**ybgJ – Allophanate hydrolase subunit in Pseudomonas putida**

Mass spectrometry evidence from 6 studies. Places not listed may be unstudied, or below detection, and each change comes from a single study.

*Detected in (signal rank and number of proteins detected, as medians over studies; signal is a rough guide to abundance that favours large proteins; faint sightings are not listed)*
* cultured cells: rank 1800 of 2600 (3 studies, 1800 to 1900)

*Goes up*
* L-malate added to D-alanine vs D-alanine alone — engineered Pseudomonas putida KT2440 strain grown in M9 minimal medium — 2.1× (n=3)
* isoprenol vs no isoprenol — Pseudomonas putida KT2440 strain HGL0640 cultured in M9 glucose medium — 3.1× (n=3)
* CRISPRi PP_0368+PP_0812+PP_0815+PP_2136 vs control strain — Pseudomonas putida KT2440 CRISPRi strains engineered for isoprenol production — 4× (n=3)

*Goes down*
* p-coumarate added to D-alanine and L-malate vs D-alanine and L-malate alone — engineered Pseudomonas putida KT2440 strain grown in M9 minimal medium — 5.1× (n=3)